Glycine max GLYMA_15G167400 – Ribosomal protein L30 ferredoxin-like fold domain-containing protein [K7MBV6]

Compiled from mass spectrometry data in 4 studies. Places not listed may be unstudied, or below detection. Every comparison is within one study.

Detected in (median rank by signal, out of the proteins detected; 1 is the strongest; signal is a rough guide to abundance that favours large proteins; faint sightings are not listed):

* root  #790 of 5500 (1 study)
* radicle  #860 of 3100 (1 study)
* seed  #980 of 3500 (1 study)
* leaf  #2300 of 7200 (1 study)